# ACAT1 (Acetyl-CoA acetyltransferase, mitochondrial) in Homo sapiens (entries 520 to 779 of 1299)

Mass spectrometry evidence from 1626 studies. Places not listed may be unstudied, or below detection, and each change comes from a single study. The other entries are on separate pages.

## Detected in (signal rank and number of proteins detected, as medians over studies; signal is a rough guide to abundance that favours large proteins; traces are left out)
- regulatory T cells; no. 470 of 3100 (1 study)
- NT2 cells; no. 670 of 6100 (2 studies, 600 to 730)
- bone marrow stromal stem cells; no. 520 of 3700 (1 study)
- conventional CD4+ T cells; no. 470 of 3000 (1 study)
- U-87 MG cells; no. 740 of 7400 (3 studies, 710 to 920)
- alveolar type 2 epithelial cells; no. 440 of 2600 (1 study)
- brain microvascular endothelial cells; no. 600 of 4900 (5 studies, 360 to 770)
- HEK293T cells (Homo sapiens with Human immunodeficiency virus 1); no. 260 of 890 (1 study)
- kidney tubular epithelial cells; no. 820 of 9200 (1 study)
- endothelial cells; no. 440 of 2700 (2 studies, 400 to 490)
- 1BR3-hTERT cells; no. 740 of 7400 (1 study)
- Ishikawa cells; no. 630 of 5400 (2 studies, 520 to 740)
- Capan-2 cells; no. 420 of 2400 (3 studies, 350 to 1200)
- SKOV3-IP1 cells; no. 690 of 6300 (1 study)
- breast tumor; no. 520 of 3700 (8 studies, middle half 460 to 660)
- B cells; no. 470 of 2900 (3 studies, 440 to 660)
- MOLT-16 cells; no. 500 of 3400 (1 study)
- A375R cells; no. 650 of 5600 (1 study)
- ovary; no. 530 of 3600 (2 studies, 400 to 660)
- 786-O cells; no. 350 of 1600 (3 studies, 52 to 540)
- iPSC-derived astrocytes (Homo sapiens with JC polyomavirus); no. 760 of 7600 (1 study)
- neural stem cells; no. 800 of 8400 (2 studies, 660 to 950)
- SK-HEP-1 cells; no. 530 of 3600 (1 study)
- PC-3 and PC-3M cells; no. 450 of 2600 (1 study)
- AGS cells; no. 640 of 5300 (3 studies, 610 to 740)
- CD3+ T cells; no. 490 of 3100 (1 study)
- cardiac microtissue; no. 510 of 3300 (1 study)
- brainstem; no. 560 of 4000 (1 study)
- ascending colon; no. 420 of 2300 (1 study)
- cytotrophoblast progenitor cells; no. 480 of 2900 (1 study)
- midbrain organoids; no. 590 of 4400 (2 studies, 540 to 630)
- QH cells; no. 530 of 3500 (1 study)
- iPSC-derived neurons; no. 730 of 6800 (6 studies, 430 to 1500)
- trigeminal ganglion; no. 430 of 2300 (1 study)
- RPTEC/TERT1 cells; no. 520 of 3300 (2 studies, 460 to 570)
- cortical organoids; no. 630 of 4900 (4 studies, 470 to 930)
- umbilical vein endothelial cells; no. 580 of 4100 (6 studies, 430 to 690)
- coronary artery; no. 270 of 880 (1 study)
- synovial fibroblasts; no. 580 of 4100 (2 studies, 250 to 920)
- BT-474 cells; no. 700 of 5800 (4 studies, 480 to 970)
- SEM cells; no. 830 of 8100 (1 study)
- gastric tumor tissue; no. 360 of 1500 (1 study)
- ERα-CALUX cells; no. 630 of 4700 (1 study)
- epidermis; no. 420 of 2100 (4 studies, 340 to 870)
- glomerulus; no. 380 of 1600 (6 studies, 120 to 670)
- LM3 cells; no. 670 of 5300 (1 study)
- foreskin fibroblasts; no. 510 of 3000 (3 studies, 340 to 750)
- granulosa cells; no. 590 of 4000 (4 studies, 310 to 650)
- SD-1 cells; no. 710 of 5700 (1 study)
- MDA-MB-468 cells; no. 700 of 5600 (5 studies, 280 to 1400)
- WM-266-4 cells; no. 470 of 2500 (1 study)
- chorionic villi; no. 370 of 1500 (1 study)
- BEAS-2B cells; no. 680 of 5100 (2 studies, 660 to 700)
- cerebellar cortex; no. 370 of 1500 (1 study)
- pancreatic duct-like organoids; no. 680 of 5200 (2 studies, 610 to 760)
- monocyte-derived macrophages; no. 590 of 3900 (10 studies, middle half 440 to 700)
- hTERT RPE-1 cells; no. 810 of 7100 (3 studies, 460 to 820)
- lung airway cells; no. 370 of 1500 (1 study)
- Burkitt lymphoma tumor; no. 660 of 4900 (1 study)
- bone marrow reticulocytes; no. 400 of 1700 (1 study)
- AC16 cells; no. 770 of 6500 (2 studies, 670 to 870)
- pluripotent stem cells; no. 720 of 5600 (1 study)
- U2OS cells; no. 670 of 4800 (20 studies, middle half 500 to 860)
- astrocytes; no. 610 of 4000 (3 studies, 270 to 670)
- PNT1A cells; no. 700 of 5300 (1 study)
- COR-L24 cells; no. 890 of 8500 (1 study)
- MelJuSo cells; no. 690 of 5000 (2 studies, 520 to 860)
- MFM223 and MDA-MB-231 cells; no. 810 of 6900 (1 study)
- cerebral organoids; no. 720 of 5400 (9 studies, middle half 590 to 1200)
- SNU-387 cells; no. 780 of 6300 (2 studies, 590 to 970)
- A549 cells (Homo sapiens with Severe acute respiratory syndrome coronavirus 2); no. 620 of 4100 (4 studies, 600 to 660)
- hepatocyte-like cells; no. 560 of 3300 (1 study)
- SGBS preadipocytes; no. 500 of 2600 (1 study)
- SU-DIPGXIII cells; no. 500 of 2600 (1 study)
- trophectoderm stem cells; no. 540 of 3000 (1 study)
- OCI cells; no. 530 of 2900 (1 study)
- iPSC-derived podocytes; no. 580 of 3400 (1 study)
- Ramos cells; no. 670 of 4500 (5 studies, 230 to 1200)
- ECRF24 cells; no. 570 of 3300 (1 study)
- dermis; no. 470 of 2300 (3 studies, 160 to 940)
- low-density neutrophils; no. 570 of 3200 (1 study)
- outer foreskin; no. 250 of 600 (1 study)
- sonicate fluid; no. 530 of 2700 (1 study)
- CD4+ CAR-T cells; no. 720 of 5100 (1 study)
- NP/inner annulus fibrosus; no. 320 of 990 (1 study)
- OECM-1 cells; no. 830 of 6700 (1 study)
- NCI-H23 cells; no. 750 of 5400 (2 studies, 370 to 1100)
- mesenchymal stem cells; no. 700 of 4800 (4 studies, 310 to 990)
- skin; no. 500 of 2400 (14 studies, middle half 400 to 700)
- H9 embryonic stem cells; no. 690 of 4600 (1 study)
- C3A cells; no. 600 of 3400 (1 study)
- hTERT-BJ-5ta fibroblasts; no. 490 of 2300 (1 study)
- appendix; no. 460 of 2000 (1 study)
- SCC-25 cells; no. 590 of 3300 (1 study)
- melanoma; no. 880 of 7300 (3 studies, 480 to 1200)
- A549 cells (Homo sapiens with Influenza B virus); no. 750 of 5300 (1 study)
- CuFi-5 cells; no. 630 of 3700 (1 study)
- K029A cells; no. 840 of 6600 (1 study)
- NCI-H1568 cells; no. 880 of 7200 (1 study)
- colon organoids; no. 610 of 3300 (3 studies, 500 to 1300)
- NUGC-4 cells; no. 500 of 2300 (1 study)
- HCC827 cells; no. 700 of 4500 (2 studies, 220 to 1200)
- HMEC-1 cells; no. 610 of 3300 (1 study)
- tonsil; no. 740 of 5000 (1 study)
- WI-38 cells; no. 530 of 2500 (1 study)
- HPDE cells; no. 530 of 2500 (1 study)
- OKF6/TERT1 cells; no. 680 of 4100 (1 study)
- MKL-1 cells (Homo sapiens with Merkel cell polyomavirus); no. 660 of 3900 (1 study)
- patient-derived glioblastoma cells; no. 680 of 4100 (1 study)
- A431/CCKBR cells; no. 630 of 3500 (1 study)
- articular chondrocytes; no. 900 of 7200 (1 study)
- fibroblasts; no. 810 of 5700 (6 studies, 300 to 940)
- macrophages; no. 640 of 3600 (2 studies, 560 to 720)
- A-498 cells; no. 780 of 5300 (2 studies, 680 to 880)
- neurons; no. 810 of 5800 (1 study)
- placental villi; no. 610 of 3200 (1 study)
- PeTa cells; no. 650 of 3700 (1 study)
- peripheral nerve; no. 230 of 450 (1 study)
- HFE cells; no. 440 of 1700 (1 study)
- naive B cells; no. 620 of 3300 (2 studies, 570 to 680)
- iPSC-derived cardiac cells; no. 900 of 6800 (1 study)
- HBEC3-KT cells; no. 740 of 4600 (1 study)
- mesangial cells; no. 900 of 6800 (1 study)
- BJ-5ta cells; no. 880 of 6400 (1 study)
- GP2d cells; no. 860 of 6200 (1 study)
- gingival epithelial cells; no. 370 of 1100 (1 study)
- MCF7-TR cells; no. 400 of 1300 (1 study)
- meibomian gland carcinoma cells; no. 680 of 3800 (1 study)
- HK-2 cells (Homo sapiens with Severe acute respiratory syndrome coronavirus 2); no. 730 of 4300 (1 study)
- RPE1 cells; no. 620 of 3000 (5 studies, 370 to 920)
- fibroblasts (Homo sapiens with Murine respirovirus); no. 960 of 7300 (1 study)
- H1688 cells; no. 520 of 2200 (1 study)
- ES-2 cells; no. 780 of 4800 (1 study)
- articular cartilage; no. 700 of 3800 (2 studies, 440 to 960)
- embryonic stem cells; no. 950 of 7100 (6 studies, 500 to 1800)
- bile duct; no. 770 of 4600 (1 study)
- RERF-LC-KJ cells; no. 640 of 3300 (1 study)
- OE33 cells; no. 760 of 4600 (2 studies, 730 to 800)
- ARPE-19 cells; no. 920 of 6600 (2 studies, 740 to 1100)
- esophageal epithelium; no. 570 of 2500 (1 study)
- peripheral blood leukocytes; no. 720 of 4100 (1 study)
- mammary gland; no. 350 of 950 (1 study)
- WaGa cells (Homo sapiens with Merkel cell polyomavirus); no. 740 of 4200 (1 study)
- LNCaP-abl cells; no. 500 of 1900 (1 study)
- HPNE cells; no. 800 of 4900 (1 study)
- Caki-2 cells; no. 520 of 2100 (2 studies, 460 to 580)
- placental villi (Homo sapiens with Zika virus); no. 650 of 3200 (1 study)
- femoral artery; no. 690 of 3600 (1 study)
- keratinocytes; no. 740 of 4100 (6 studies, 320 to 1200)
- double-positive cells; no. 880 of 5800 (1 study)
- HFE145 cells; no. 570 of 2400 (1 study)
- HaCaT cells; no. 560 of 2300 (10 studies, middle half 480 to 640)
- adipose-derived stem cells; no. 650 of 3100 (1 study)
- intervertebral disc (Homo sapiens with Mycobacterium tuberculosis); no. 440 of 1400 (1 study)
- teratoma; no. 680 of 3400 (1 study)
- KGN cells; no. 750 of 4100 (3 studies, 660 to 780)
- epidermal keratinocytes; no. 640 of 2900 (3 studies, 280 to 670)
- iPSC-derived cardioids; no. 800 of 4600 (1 study)
- C1R cells; no. 560 of 2200 (1 study)
- ileum; no. 700 of 3500 (1 study)
- myotubes; no. 590 of 2500 (3 studies, 480 to 720)
- inner foreskin; no. 290 of 580 (1 study)
- testicular peritubular cells; no. 600 of 2600 (2 studies, 440 to 760)
- ACHN cells; no. 700 of 3400 (1 study)
- frontal lobe; no. 650 of 3000 (1 study)
- aortic valve; no. 740 of 3800 (1 study)
- dental pulp stem cells; no. 790 of 4400 (1 study)
- pancreatic tumor epithelium; no. 680 of 3200 (1 study)
- SiHa cells; no. 460 of 1400 (1 study)
- urinary bladder; no. 670 of 3100 (2 studies, 620 to 720)
- uterosacral ligament; no. 360 of 870 (1 study)
- neutrophils; no. 650 of 2900 (5 studies, 400 to 1200)
- anus; no. 610 of 2600 (1 study)
- differentiated SH-SY5Y cells; no. 440 of 1300 (1 study)
- intrahepatic cholangiocarcinoma cell lines; no. 630 of 2700 (1 study)
- fibroblastic foci; no. 550 of 2000 (2 studies, 420 to 670)
- HSC-6 cells; no. 700 of 3200 (1 study)
- placenta barrier model; no. 1000 of 7000 (1 study)
- NUGC cells; no. 590 of 2200 (1 study)
- Mast97 cells; no. 1200 of 8700 (1 study)
- EBC-1 cells; no. 870 of 5000 (2 studies, 780 to 970)
- AC16 cells (Homo sapiens with Severe acute respiratory syndrome coronavirus 2); no. 820 of 4400 (1 study)
- kidney organoids; no. 770 of 3800 (2 studies, 410 to 1100)
- SCC61 cells; no. 720 of 3300 (1 study)
- urothelial cells; no. 1100 of 7500 (1 study)
- peritoneum; no. 220 of 320 (1 study)
- iPSC-derived neuronal cells; no. 1100 of 7600 (1 study)
- brain parenchyma; no. 300 of 570 (1 study)
- H1975 cells; no. 690 of 3000 (1 study)
- pancreatic β-like cell spheroids; no. 610 of 2400 (1 study)
- CHP-212 cells; no. 550 of 1900 (1 study)
- sural nerve; no. 380 of 920 (1 study)
- epithelium overlying fibroblastic foci; no. 640 of 2500 (1 study)
- MSTO-211H spheroids; no. 240 of 360 (1 study)
- PEER cells; no. 740 of 3400 (1 study)
- BxPC-3 cells; no. 740 of 3300 (3 studies, 740 to 1600)
- HFF cells infected with parasites (Toxoplasma gondii with Homo sapiens); no. 810 of 4000 (1 study)
- perirhinal cortex; no. 900 of 4900 (1 study)
- trophectoderm-like cells; no. 1200 of 8600 (1 study)
- KCNR cells; no. 1200 of 8700 (1 study)
- ALL-SIL cells; no. 740 of 3300 (1 study)
- NCH82 cells; no. 670 of 2600 (1 study)
- BJ fibroblasts; no. 650 of 2500 (1 study)
- iPSC-derived skeletal muscle cells; no. 450 of 1200 (1 study)
- mature monocyte-derived dendritic cells (Homo sapiens with human herpesvirus 1); no. 810 of 3800 (1 study)
- neural progenitor cells; no. 1000 of 5700 (5 studies, 150 to 1100)
- trophoblast stem cells; no. 960 of 5200 (2 studies, 890 to 1000)
- 1411H cells; no. 610 of 2100 (1 study)
- ventricular zone; no. 680 of 2600 (1 study)
- breast cell lines; no. 650 of 2300 (1 study)
- mature scar; no. 500 of 1400 (1 study)
- hematopoietic stem cells; no. 790 of 3500 (1 study)
- DAOY cells; no. 1000 of 5900 (2 studies)
- stem cell-derived islets; no. 920 of 4700 (1 study)
- urothelial cells (Homo sapiens with BK polyomavirus); no. 1200 of 7500 (1 study)
- OE19 cells; no. 770 of 3200 (1 study)
- SQ20B cells; no. 770 of 3200 (1 study)
- stem cell-derived cerebral organoids; no. 1000 of 5600 (1 study)
- MCF-7 cells; no. 880 of 4200 (33 studies, middle half 740 to 1200)
- WPMY-1 cells; no. 750 of 3100 (1 study)
- air-liquid interface bronchial epithelial cultures (Homo sapiens with Rhinovirus C); no. 600 of 1900 (1 study)
- SCaBER cells; no. 1000 of 5400 (1 study)
- 3D bone model; no. 790 of 3300 (1 study)
- intervertebral disc; no. 510 of 1400 (1 study)
- CCRF-CEM cells; no. 830 of 3600 (1 study)
- HPB-ALL cells; no. 790 of 3200 (1 study)
- small airway; no. 710 of 2600 (1 study)
- LOUCY cells; no. 840 of 3600 (1 study)
- circulating osteoprogenitor cells; no. 740 of 2900 (1 study)
- proximal colon; no. 550 of 1600 (1 study)
- monocyte-derived mature dendritic cells (Homo sapiens with Human alphaherpesvirus 1); no. 880 of 3900 (1 study)
- carotid atherosclerotic plaque; no. 780 of 3000 (2 studies, 580 to 970)
- iPSC-derived cortical neurons; no. 1000 of 5500 (2 studies, 820 to 1300)
- induced pluripotent stem cells; no. 1200 of 7000 (20 studies, middle half 1000 to 1600)
- HPAC cells; no. 700 of 2400 (3 studies, 480 to 1000)
- distal colon; no. 560 of 1600 (1 study)
- OSU-CLL cells; no. 420 of 840 (1 study)
- HCC38 cells; no. 450 of 960 (1 study)
- LPS141 cells; no. 1200 of 6600 (1 study)
- bone marrow stromal cells; no. 770 of 2800 (2 studies, 750 to 790)
- monocyte-derived mature dendritic cells (Homo sapiens with Human alphaherpesvirus 2); no. 910 of 3900 (1 study)
- iPSC-derived myoblasts; no. 1100 of 5700 (1 study)
- bone marrow mesenchymal progenitor cells; no. 860 of 3500 (1 study)
- podocytes; no. 760 of 2700 (2 studies, 750 to 760)
- monocyte-derived mature dendritic cells; no. 930 of 3900 (1 study)
- duodenum; no. 540 of 1300 (2 studies, 440 to 640)
- aortic smooth muscle cells; no. 1100 of 5300 (1 study)
- urothelial tumor cells; no. 920 of 3700 (1 study)
- esophagus; no. 790 of 2800 (6 studies, 250 to 1200)
- UPMD2 cells; no. 850 of 3200 (1 study)
- iPS cells; no. 940 of 3800 (4 studies, 500 to 1000)
- pluripotent stem cell-derived neurons; no. 960 of 4100 (1 study)
- head and neck squamous cell carcinoma tumor; no. 1400 of 9200 (1 study)
- HFF-1 cells (Homo sapiens with Monkeypox virus); no. 830 of 3000 (1 study)
- alveoli; no. 570 of 1400 (1 study)
- tumor pericytes; no. 1100 of 5600 (1 study)
- brain organoids (Homo sapiens with Oropouche virus); no. 1100 of 5200 (1 study)
- MAST109 cells; no. 1400 of 8700 (1 study)
- HSB-2 cells; no. 880 of 3300 (1 study)
- dental pulp; no. 450 of 870 (1 study)